TMED10 (GOLD domain-containing protein) in Gallus gallus

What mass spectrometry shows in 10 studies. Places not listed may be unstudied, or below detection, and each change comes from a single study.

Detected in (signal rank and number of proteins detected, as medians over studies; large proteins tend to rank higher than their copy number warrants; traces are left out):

- embryonic fibroblasts — #220 of 2300 (1 study)
- midbrain — #510 of 5800 (1 study)
- liver — #510 of 3300 (2 studies, 420 to 600)
- DT40 cells — #750 of 5100 (2 studies, 690 to 800)
- brain — #1200 of 6300 (1 study)
- bursa of Fabricius (Gallus gallus with Reticuloendotheliosis virus) — #1400 of 5600 (1 study)

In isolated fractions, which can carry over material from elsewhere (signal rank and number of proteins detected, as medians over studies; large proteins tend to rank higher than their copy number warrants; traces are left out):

- pectoralis major muscle, sarcoplasmic reticulum — #280 of 1700 (1 study)

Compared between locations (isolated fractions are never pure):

- migrasomes (collagen) vs cell body [Gallus gallus embryo cells]: 4.4-fold higher (n=3)
- migrasomes (trypsin) vs cell body [Gallus gallus embryo cells]: 3.4-fold higher (n=2)